== Bos taurus KHSRP KH-type splicing regulatory protein ==

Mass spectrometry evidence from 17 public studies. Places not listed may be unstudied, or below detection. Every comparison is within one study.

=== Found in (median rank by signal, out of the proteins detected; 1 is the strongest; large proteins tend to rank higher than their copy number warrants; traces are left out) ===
testis [rank 160 of 4400 (1 study)]
MDBK cells [rank 280 of 3100 (1 study)]
MDBK cells (Bos taurus with Caprine alphaherpesvirus 1) [rank 300 of 3100 (1 study)]
granulosa cells [rank 350 of 4100 (1 study)]
arcuate nucleus [rank 400 of 4300 (1 study)]
kidney [rank 450 of 5200 (1 study)]
blastocyst [rank 340 of 2200 (2 studies, 250 to 420)]
anterior pituitary [rank 510 of 3800 (1 study)]
corpus luteum [rank 370 of 1700 (1 study)]
rumen epithelium [rank 500 of 3000 (1 study)]
cumulus cells [rank 550 of 2100 (1 study)]
peripheral blood lymphocytes [rank 670 of 1900 (1 study)]
endometrial epithelial cells [rank 720 of 1700 (1 study)]
submandibular gland [rank 1800 of 3100 (1 study)]

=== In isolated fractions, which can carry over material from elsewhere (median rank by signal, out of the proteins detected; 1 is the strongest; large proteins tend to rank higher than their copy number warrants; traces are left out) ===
endometrium, decellularized extracellular matrix [rank 230 of 1900 (1 study)]
ovarian cortex, decellularized extracellular matrix [rank 300 of 1900 (1 study)]
oviduct, decellularized extracellular matrix [rank 380 of 2500 (1 study)]
ovarian medulla, decellularized extracellular matrix [rank 400 of 2200 (1 study)]

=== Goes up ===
injury plus cytokines vs untreated, in culture medium of knee articular cartilage explants from 1-2-week-old calves: 3.5x (n=3)
blastocyst vs 8-12 cell stage, in pools of 4 in vivo-developed embryos from Holstein donor cows: 5x (n=4)

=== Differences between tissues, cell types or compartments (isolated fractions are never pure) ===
endometrium vs oviduct, in Bos taurus decellularized extracellular matrix: 1.7x higher (n=10)